## Homo sapiens P2RX6, P2X purinoceptor 6

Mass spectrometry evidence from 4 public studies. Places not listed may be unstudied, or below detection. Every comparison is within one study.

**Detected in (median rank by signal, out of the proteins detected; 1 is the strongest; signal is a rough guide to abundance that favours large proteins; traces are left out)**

* MO3.13 cells [#1000 of 1600 (1 study)]
* iPSC-derived cardiomyocytes [#4000 of 6000 (1 study)]

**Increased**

* differentiation day 3 (72 h) vs proliferating myoblasts (day -1) [immortalized human KM155C25 skeletal muscle satellite cells]: 1.3-fold (n=3)
* differentiation day 4 (96 h) vs proliferating myoblasts (day -1) [immortalized human KM155C25 skeletal muscle satellite cells]: 1.5-fold (n=3)

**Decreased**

* 10 µM TBBPA vs DMSO (8 days) [in vitro differentiated human SGBS adipocytes]: 2.2-fold (n=4)
* 10 µM TCBPA vs DMSO (8 days) [in vitro differentiated human SGBS adipocytes]: 1.9-fold (n=4)